**Integrin subunit alpha 2 (ITGA2) in Equus caballus [A0A9L0RY85]**

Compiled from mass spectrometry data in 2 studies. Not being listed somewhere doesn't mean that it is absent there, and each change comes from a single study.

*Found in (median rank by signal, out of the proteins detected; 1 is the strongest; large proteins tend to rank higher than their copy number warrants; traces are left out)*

* left ventricle | rank 410 of 2700 (1 study)
* right atrium | rank 450 of 3000 (1 study)
* left atrium | rank 610 of 3100 (1 study)
* superficial digital flexor tendon | rank 1900 of 4600 (1 study)
* common digital extensor tendon | rank 2300 of 3800 (1 study)